**Nestin-Cre deletion of Cap1 in embryonic day 18.5 mouse cerebral cortex**

Cyclase-associated protein 1 (CAP1) binds monomeric G-actin and is usually described as working with cofilin to speed actin filament turnover. G-actin holds the coactivator MRTF in the cytoplasm, so losing CAP1 is expected to free MRTF to switch on serum response factor (SRF) target genes. In this study, CAP1's repression of MRTF-SRF in neurons was independent of cofilin1 and ADF. Here Cap1 was deleted in neural progenitors and their progeny with Nestin-Cre, and cerebral cortices from knockout and Cre-negative floxed embryos were compared at embryonic day 18.5.

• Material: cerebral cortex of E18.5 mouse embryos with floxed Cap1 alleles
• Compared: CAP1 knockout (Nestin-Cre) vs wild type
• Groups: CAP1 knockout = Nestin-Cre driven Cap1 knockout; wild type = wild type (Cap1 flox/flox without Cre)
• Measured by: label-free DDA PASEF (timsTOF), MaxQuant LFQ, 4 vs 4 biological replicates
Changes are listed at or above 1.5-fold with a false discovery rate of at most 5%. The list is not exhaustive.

Of 2717 proteins compared, 3 were higher and 6 lower in “CAP1 knockout” than in “wild type”.

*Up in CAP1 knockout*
gene	accession	description	fold change	same direction in
Vcl	Q64727	Vinculin	2.4x	4/4
Wdr1	O88342	WD repeat-containing protein 1	2.1x	4/4
Flna	Q8BTM8	Filamin-A	1.6x	4/4

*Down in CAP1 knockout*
gene	protein id	protein name	fold change	same direction in
Cap1	P40124	Adenylyl cyclase-associated protein 1	11x	4/4
Nefl	P08551	Neurofilament light polypeptide	4.7x	4/4
Phactr1	Q2M3X8	Phosphatase and actin regulator 1	3.4x	4/4
Psmd4	O35226	26S proteasome non-ATPase regulatory subunit 4	3x	2/2
Nefm	P08553	Neurofilament medium polypeptide	2.6x	4/4
Ina	P46660	Alpha-internexin	2.2x	4/4

Vinculin and filamin-A, both classic MRTF-SRF target genes, rise in the knockout, together with the actin-disassembly cofactor Wdr1. Neurofilament light and medium chains and alpha-internexin fall, which may reflect altered neuronal maturation. Phactr1, which like MRTF binds G-actin through RPEL motifs, is also lower.